Small molecules in unconditioned DMEM with 10% fetal bovine serum (mouse OP9 culture control)

This is the plain culture medium, DMEM with 10% fetal bovine serum, that serves as the cell-free baseline for medium conditioned by mouse OP9 bone marrow stromal cells. OP9 cells support blood-cell development and can be turned into fat cells. The study asks what these cells release into or remove from the medium, in order to understand how bone marrow adipocytes influence B-cell acute lymphoblastic leukemia cells.

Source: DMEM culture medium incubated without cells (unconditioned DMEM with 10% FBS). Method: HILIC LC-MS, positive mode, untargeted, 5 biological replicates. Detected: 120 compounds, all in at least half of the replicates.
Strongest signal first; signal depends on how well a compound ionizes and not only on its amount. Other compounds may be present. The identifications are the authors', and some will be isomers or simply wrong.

Rank	Metabolite
1	Leucine
2	Pyroglutamic acid or Oxoproline
3	Isoleucine
4	Tyrosine
5	Arginine
6	Valine or Norvaline
7	Lysine
8	Nicotinamide
9	Histidine
10	Cystine
11	Choline
12	Tryptophan
13	Pantothenic acid
14	Methionine
15	Betaine or 5-Aminopentanoic acid
16	Creatinine
17	Glutamine
18	Threonine or Homoserine
19	Creatine
20	Hypoxanthine
21	Thiamine
22	Proline
23	Pyridoxine
24	LPC 16:0
25	Carnitine
26	Methyl 4-aminobutyrate
27	Glutamic acid
28	Xanthine
29	1-Aminocyclopropanecarboxylic acid
30	LPC 18:1
31	Ornithine
32	1-Methylhistidine
33	LPC 18:0
34	CAR 2:0
35	Serine
36	Asymmetric dimethylarginine or Symmetric dimethylarginine
37	Hydroxyproline
38	PC 34:1
39	CAR 4:0
40	CAR 3:0
41	4-Guanidinobutanoic acid
42	Folic acid
43	Hexitol
44	Allantoin
45	Riboflavin
46	Hippuric acid
47	N-Acetylornithine
48	Alanine
49	3-Methylhistidine
50	N6,N6,N6-Trimethyllysine
51	CAR 5:0
52	PC 38:6
53	Uric acid
54	Deoxycytidine
55	Carnosine
56	LPC 16:1
57	4-Acetamidobutanoic acid
58	N-Methylalanine or 2-Aminoisobutyric acid
59	Acetylcholine
60	PC 36:4
61	Cytosine
62	Pipecolic acid
63	LPC 18:2
64	Kynurenine
65	PC 40:6
66	Cystathionine
67	Taurine
68	Indole-3-acetic acid
69	2-Aminoadipic acid
70	Kynurenic acid
71	PC 36:2
72	PC 38:4
73	N-Acetyllysine
74	2-Aminoisobutyric acid or Gamma-aminobutyric acid
75	Methionine sulfone
76	Homocystine
77	PC 34:2
78	Uracil
79	Uridine
80	Citrulline
81	Glycochenodeoxycholic acid
82	N-Acetylhexosamine
83	Adenine
84	5-Aminolevulinic acid
85	5-Hydroxyindoleacetic acid
86	Nicotinic acid
87	Glycocholic acid
88	Ureidopropionic acid
89	N-Acetylserine
90	N-Acetylproline
91	N-Acetylphenylalanine
92	Erythritol or Threitol
93	Lumichrome
94	Guanidinosuccinic acid
95	Cysteine
96	N-Acetyltryptophan
97	1-Methyladenosine
98	4-Quinolinecarboxylic acid
99	N-Acetylaspartic acid
100	3-Methyladenine
101	Phosphocholine
102	Asparagine
103	Guanine
104	Deoxyguanosine or Adenosine
105	Thymine
106	Biliverdin
107	N-Acetylleucine
108	Biotin
109	Aspartic acid
110	Indole-3-ethanol
111	5'-Deoxyadenosine
112	3-Hydroxyanthranilic acid
113	N-Acetylmethionine
114	Inosine
115	4-Aminobenzoic acid
116	Indole-3-acetaldehyde
117	Guanosine
118	N-Acetylasparagine
119	Glutathione disulfide
120	N-Acetylputrescine

The list is led by the essential amino acids and vitamins of the DMEM formulation, such as leucine, isoleucine, tyrosine, arginine, choline, nicotinamide, pantothenate and thiamine. Creatinine, carnitine, short acylcarnitines and lysophosphatidylcholines most likely come from the serum. Pyroglutamic acid probably arises largely from spontaneous cyclization of glutamine rather than being a medium ingredient.